Organelle marker proteins used to map human U-2 OS osteosarcoma cells by detergent fractionation and TMT mass spectrometry [1-257 of 515]

U-2 OS osteosarcoma cells were fractionated by sequential extraction with buffers containing increasing detergent strength, releasing cytosolic, membrane, nuclear and chromatin-bound proteins in turn. The fractions were labelled with isobaric tandem mass tags and analysed by data-dependent acquisition mass spectrometry. A set of well-established marker proteins of known location anchors each compartment so that the distribution profiles of other proteins can be classified.

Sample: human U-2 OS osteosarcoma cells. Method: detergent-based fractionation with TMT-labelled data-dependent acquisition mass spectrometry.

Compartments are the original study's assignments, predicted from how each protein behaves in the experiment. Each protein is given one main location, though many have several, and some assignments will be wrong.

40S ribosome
Small ribosomal subunit protein uS17 (RPS11); Small ribosomal subunit protein eS12 (RPS12); Small ribosomal subunit protein uS15 (RPS13); Small ribosomal subunit protein uS19 (RPS15); Small ribosomal subunit protein uS8 (RPS15A); Small ribosomal subunit protein uS9 (RPS16); Small ribosomal subunit protein eS17 (RPS17); Small ribosomal subunit protein uS13 (RPS18); Small ribosomal subunit protein eS19 (RPS19); Small ribosomal subunit protein uS5 (RPS2); Small ribosomal subunit protein uS12 (RPS23); Small ribosomal subunit protein eS25 (RPS25); Small ribosomal subunit protein eS26 (RPS26); Small ribosomal subunit protein uS3 (RPS3); Small ribosomal subunit protein eS1 (RPS3A); Small ribosomal subunit protein eS4, X isoform (RPS4X); Small ribosomal subunit protein uS7 (RPS5); Small ribosomal subunit protein eS6 (RPS6); Small ribosomal subunit protein eS7 (RPS7); Small ribosomal subunit protein eS8 (RPS8); Small ribosomal subunit protein uS4 (RPS9); Small ribosomal subunit protein uS2 (RPSA).

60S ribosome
Large ribosomal subunit protein uL16 (RPL10); Large ribosomal subunit protein uL1 (RPL10A); Large ribosomal subunit protein uL11 (RPL12); Large ribosomal subunit protein eL13 (RPL13); Large ribosomal subunit protein uL13 (RPL13A); Large ribosomal subunit protein eL15 (RPL15); Large ribosomal subunit protein eL18 (RPL18); Large ribosomal subunit protein eL20 (RPL18A).
Large ribosomal subunit protein eL19 (RPL19); Large ribosomal subunit protein eL21 (RPL21); Large ribosomal subunit protein eL22 (RPL22); Large ribosomal subunit protein uL14 (RPL23); Large ribosomal subunit protein uL23 (RPL23A); Large ribosomal subunit protein eL24 (RPL24); Large ribosomal subunit protein eL27 (RPL27); Large ribosomal subunit protein uL15 (RPL27A).
Large ribosomal subunit protein eL28 (RPL28); Large ribosomal subunit protein eL29 (RPL29); Large ribosomal subunit protein uL3 (RPL3); Large ribosomal subunit protein eL30 (RPL30); Large ribosomal subunit protein eL31 (RPL31); Large ribosomal subunit protein eL32 (RPL32); Large ribosomal subunit protein eL34 (RPL34); Large ribosomal subunit protein uL29 (RPL35).
Large ribosomal subunit protein eL33 (RPL35A); Large ribosomal subunit protein eL42 (RPL36A); Large ribosomal subunit protein eL43 (RPL37A); Large ribosomal subunit protein eL38 (RPL38); Large ribosomal subunit protein uL4 (RPL4); Large ribosomal subunit protein uL18 (RPL5); Large ribosomal subunit protein eL6 (RPL6); Large ribosomal subunit protein uL30 (RPL7).
Large ribosomal subunit protein eL8 (RPL7A); Large ribosomal subunit protein uL2 (RPL8); Large ribosomal subunit protein uL6 (RPL9); Large ribosomal subunit protein uL10 (RPLP0).

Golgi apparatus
Galactosylgalactosylxylosylprotein 3-beta-glucuronosyltransferase 3 (B3GAT3); Golgi-resident adenosine 3',5'-bisphosphate 3'-phosphatase (BPNT2); Protein FAM3C (FAM3C): annotated in UniProt as secreted and cytoplasmic vesicle; Alpha-(1,6)-fucosyltransferase (FUT8); Polypeptide N-acetylgalactosaminyltransferase 2 (GALNT2); N-acetylgalactosaminyltransferase 7 (GALNT7); Golgin subfamily A member 5 (GOLGA5); Golgi integral membrane protein 4 (GOLIM4); Golgi SNAP receptor complex member 1 (GOSR1); Heparan sulfate 2-O-sulfotransferase 1 (HS2ST1); Mannosyl-oligosaccharide 1,2-alpha-mannosidase IA (MAN1A1); Mannosyl-oligosaccharide 1,2-alpha-mannosidase IB (MAN1A2); Alpha-mannosidase 2 (MAN2A1); Alpha-1,3-mannosyl-glycoprotein 2-beta-N-acetylglucosaminyltransferase (MGAT1); Alpha-1,6-mannosyl-glycoprotein 2-beta-N-acetylglucosaminyltransferase (MGAT2); 45 kDa calcium-binding protein (SDF4); Adenosine 3'-phospho 5'-phosphosulfate transporter 1 (SLC35B2); Transmembrane 9 superfamily member 1 (TM9SF1): annotated in UniProt as lysosome and cytoplasmic vesicle; Transmembrane 9 superfamily member 4 (TM9SF4); Putative divalent cation/proton antiporter TMEM165 (TMEM165); Protein-tyrosine sulfotransferase 2 (TPST2).
Protein YIPF3 (YIPF3); Zinc finger protein-like 1 (ZFPL1).

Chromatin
AT-rich interactive domain-containing protein 2 (ARID2); Bromodomain adjacent to zinc finger domain protein 1A (BAZ1A); Tyrosine-protein kinase BAZ1B (BAZ1B); Chromobox protein homolog 5 (CBX5); Cytokine-like nuclear factor N-PAC (GLYR1); Histone H1.0 (H1-0); Histone H1.2 (H1-2); Histone H2AX (H2AX); Histone H4 (H4C1); Heterochromatin protein 1-binding protein 3 (HP1BP3); Histone acetyltransferase KAT7 (KAT7); Chromosome-associated kinesin KIF4A (KIF4A); Proliferation marker protein Ki-67 (MKI67); Telomere-associated protein RIF1 (RIF1); SWI/SNF-related matrix-associated actin-dependent regulator of chromatin subfamily A member 5 (SMARCA5).

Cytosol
Alanine--tRNA ligase, cytoplasmic (AARS1); Rho GDP-dissociation inhibitor 1 (ARHGDIA); Bifunctional purine biosynthesis protein ATIC (ATIC); Branched-chain-amino-acid aminotransferase, cytosolic (BCAT1); Carbonic anhydrase 2 (CA2); Calpain-1 catalytic subunit (CAPN1); Calpain small subunit 1 (CAPNS1); Hsp90 co-chaperone Cdc37 (CDC37); Cytosolic non-specific dipeptidase (CNDP2); S-formylglutathione hydrolase (ESD); Fatty acid-binding protein 5 (FABP5).
Fumarylacetoacetase (FAH); 1,4-alpha-glucan-branching enzyme (GBE1); Rab GDP dissociation inhibitor beta (GDI2); GDP-L-fucose synthase (GFUS); Lactoylglutathione lyase (GLO1); Glutathione synthetase (GSS); Hypoxanthine-guanine phosphoribosyltransferase (HPRT1); Heat shock protein HSP 90-beta (HSP90AB1); Heat shock 70 kDa protein 4 (HSPA4); Heat shock protein 105 kDa (HSPH1); L-lactate dehydrogenase B chain (LDHB).
NHL repeat-containing protein 2 (NHLRC2); Puromycin-sensitive aminopeptidase (NPEPPS); Platelet-activating factor acetylhydrolase IB subunit alpha1 (PAFAH1B3); Profilin-1 (PFN1); Phosphoglycerate mutase 1 (PGAM1); 6-phosphogluconolactonase (PGLS); 14 kDa phosphohistidine phosphatase (PHPT1); Purine nucleoside phosphorylase (PNP); Serine/threonine-protein phosphatase 5 (PPP5C); Peroxiredoxin-6 (PRDX6); Prolyl endopeptidase (PREP).
Phosphoserine aminotransferase (PSAT1); Ran-specific GTPase-activating protein (RANBP1); Spermidine synthase (SRM); Transaldolase (TALDO1); Thimet oligopeptidase (THOP1); Tubulin--tyrosine ligase-like protein 12 (TTLL12).

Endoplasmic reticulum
Chitobiosyldiphosphodolichol beta-mannosyltransferase (ALG1); Dolichyl-phosphate beta-glucosyltransferase (ALG5); Aspartyl/asparaginyl beta-hydroxylase (ASPH); Sarcoplasmic/endoplasmic reticulum calcium ATPase 2 (ATP2A2); Lipid droplet-regulating VLDL assembly factor AUP1 (AUP1); Beta-1,3-glucosyltransferase (B3GLCT); Protein canopy homolog 2 (CNPY2); Protein canopy homolog 3 (CNPY3); Procollagen galactosyltransferase 1 (COLGALT1); Lanosterol 14-alpha demethylase (CYP51A1); Dolichyl-diphosphooligosaccharide--protein glycosyltransferase 48 kDa subunit (DDOST); 7-dehydrocholesterol reductase (DHCR7); DnaJ homolog subfamily C member 10 (DNAJC10); DnaJ homolog subfamily C member 3 (DNAJC3); ER membrane protein complex subunit 3 (EMC3); EGF domain-specific O-linked N-acetylglucosamine transferase (EOGT); Endoplasmic reticulum lectin 1 (ERLEC1); Erlin-1 (ERLIN1); Erlin-2 (ERLIN2); Endoplasmic reticulum metallopeptidase 1 (ERMP1); Endoplasmic reticulum resident protein 29 (ERP29); Endoplasmic reticulum resident protein 44 (ERP44); Squalene synthase (FDFT1); Peptidyl-prolyl cis-trans isomerase FKBP7 (FKBP7).
GPI-anchor transamidase component GPAA1 (GPAA1); Glycerol-3-phosphate acyltransferase 4 (GPAT4); Very-long-chain (3R)-3-hydroxyacyl-CoA dehydratase 3 (HACD3); Hypoxia up-regulated protein 1 (HYOU1); Inositol 1,4,5-trisphosphate-gated calcium channel ITPR3 (ITPR3); Protein jagunal homolog 1 (JAGN1); Lysocardiolipin acyltransferase 1 (LCLAT1); Lipase maturation factor 2 (LMF2); Lanosterol synthase (LSS); Transport and Golgi organization protein 1 homolog (MIA3); Multiple inositol polyphosphate phosphatase 1 (MINPP1); Malectin (MLEC); Mannosyl-oligosaccharide glucosidase (MOGS); NBAS subunit of NRZ tethering complex (NBAS); Prolyl 3-hydroxylase 1 (P3H1); Protein disulfide-isomerase (P4HB); Protein disulfide-isomerase A3 (PDIA3); Protein disulfide-isomerase A4 (PDIA4); Protein disulfide-isomerase A5 (PDIA5); Membrane-associated progesterone receptor component 1 (PGRMC1); GPI-anchor transamidase (PIGK); GPI-anchor transamidase component PIGS (PIGS); GPI-anchor transamidase component PIGT (PIGT); Multifunctional procollagen lysine hydroxylase and glycosyltransferase LH3 (PLOD3).
GDP-fucose protein O-fucosyltransferase 1 (POFUT1); Protein O-glucosyltransferase 1 (POGLUT1); Protein O-glucosyltransferase 3 (POGLUT3); NADPH--cytochrome P450 reductase (POR); Peptidyl-prolyl cis-trans isomerase B (PPIB); Glucosidase 2 subunit beta (PRKCSH); Tyrosine-protein phosphatase non-receptor type 1 (PTPN1); Reticulocalbin-1 (RCN1); Retinol dehydrogenase 11 (RDH11); Dolichyl-diphosphooligosaccharide--protein glycosyltransferase subunit 1 (RPN1); Protein transport protein Sec61 subunit alpha isoform 1 (SEC61A1); Translocation protein SEC62 (SEC62); Translocation protein SEC63 homolog (SEC63); Protein sel-1 homolog 1 (SEL1L); Serpin H1 (SERPINH1); Nucleotide exchange factor SIL1 (SIL1); Long-chain fatty acid transport protein 4 (SLC27A4); Acetyl-coenzyme A transporter 1 (SLC33A1); Signal peptidase complex subunit 2 (SPCS2); Serine palmitoyltransferase 1 (SPTLC1); Serine palmitoyltransferase 2 (SPTLC2); Signal recognition particle receptor subunit alpha (SRPRA); Signal recognition particle receptor subunit beta (SRPRB); Translocon-associated protein subunit alpha (SSR1).
Dolichyl-diphosphooligosaccharide--protein glycosyltransferase subunit STT3A (STT3A); Dolichyl-diphosphooligosaccharide--protein glycosyltransferase subunit STT3B (STT3B); E3 ubiquitin-protein ligase synoviolin (SYVN1); Antigen peptide transporter 1 (TAP1); Antigen peptide transporter 2 (TAP2); Very-long-chain enoyl-CoA reductase (TECR); Transmembrane protein 214 (TMEM214); Thioredoxin-related transmembrane protein 1 (TMX1); Protein disulfide-isomerase TMX3 (TMX3); Translocating chain-associated membrane protein 1 (TRAM1); Thioredoxin domain-containing protein 12 (TXNDC12); Thioredoxin domain-containing protein 5 (TXNDC5); Vesicle-associated membrane protein-associated protein B/C (VAPB).

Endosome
Phospholipid-transporting ATPase IF (ATP11B); DnaJ homolog subfamily C member 13 (DNAJC13); Endothelin-converting enzyme 1 (ECE1): annotated in UniProt as cell membrane; Hepatocyte growth factor-regulated tyrosine kinase substrate (HGS); C-type mannose receptor 2 (MRC2); Ras-related protein Rab-14 (RAB14); Ras-related protein Rab-4A (RAB4A); Secretory carrier-associated membrane protein 1 (SCAMP1); Secretory carrier-associated membrane protein 2 (SCAMP2); Syntaxin-12 (STX12); Syntaxin-7 (STX7); Syntaxin-8 (STX8).
Transferrin receptor protein 1 (TFRC): annotated in UniProt as cell membrane and melanosome; Vesicle-associated membrane protein 3 (VAMP3); Vacuolar protein sorting-associated protein 26B (VPS26B); Vacuolar protein sorting-associated protein 29 (VPS29); Vacuolar protein sorting-associated protein 45 (VPS45); Vesicle transport through interaction with t-SNAREs homolog 1A (VTI1A): annotated in UniProt as cytoplasmic vesicle and Golgi; Vesicle transport through interaction with t-SNAREs homolog 1B (VTI1B); WD repeat and FYVE domain-containing protein 1 (WDFY1).

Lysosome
Lysosomal acid phosphatase (ACP2); Arylsulfatase A (ARSA); Lysosomal protective protein (CTSA); Cathepsin B (CTSB); Dipeptidyl peptidase 1 (CTSC); Cathepsin D (CTSD); Procathepsin L (CTSL); Cathepsin Z (CTSZ); Deoxyribonuclease-2-alpha (DNASE2); Dipeptidyl peptidase 2 (DPP7); Lysosomal alpha-glucosidase (GAA); Galactocerebrosidase (GALC); N-acetylgalactosamine-6-sulfatase (GALNS).
Lysosomal acid glucosylceramidase (GBA1); Gamma-glutamyl hydrolase (GGH); Alpha-galactosidase A (GLA); Beta-galactosidase (GLB1).

The markers are textbook residents of their compartments: ribosomal proteins of both subunits, histones and chromatin remodellers such as SMARCA5, ER enzymes such as STT3A and MOGS, lysosomal hydrolases, mitochondrial translation factors and 26S proteasome subunits. The list includes PSMB8, an immunoproteasome subunit, alongside constitutive proteasome subunits.